# Receptor protein-tyrosine kinase (EGFR), Sus scrofa [A0A5G2QBP1]

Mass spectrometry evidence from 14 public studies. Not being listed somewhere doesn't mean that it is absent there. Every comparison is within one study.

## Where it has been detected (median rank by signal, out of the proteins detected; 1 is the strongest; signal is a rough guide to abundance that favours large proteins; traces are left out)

anterior pituitary cells  rank 460 of 6400 (1 study)
blood plasma  rank 370 of 1000 (1 study)
IPEC-J2 cells  rank 560 of 2000 (1 study)
IPEC-J2 cells (Sus scrofa with Salmonella enterica)  rank 710 of 2100 (1 study)
endometrium  rank 1700 of 5100 (1 study)
distal colon  rank 1600 of 3200 (1 study)
pancreas  rank 2200 of 6500 (2 studies, 1700 to 2800)
proximal colon  rank 1700 of 3500 (1 study)
granulosa cells  rank 1900 of 3700 (2 studies, 1300 to 2600)
cecum  rank 2000 of 3500 (1 study)
lung  rank 2900 of 6100 (1 study)
pancreatic ductal organoids  rank 3400 of 8300 (1 study)
liver  rank 3000 of 5600 (1 study)
pituitary gland  rank 3500 of 6400 (1 study)

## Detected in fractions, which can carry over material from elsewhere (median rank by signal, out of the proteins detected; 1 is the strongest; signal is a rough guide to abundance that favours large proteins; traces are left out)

gastric parietal cells, stimulation-associated vesicles  rank 490 of 2400 (1 study)
gastric parietal cells, tubulovesicles  rank 490 of 2400 (1 study)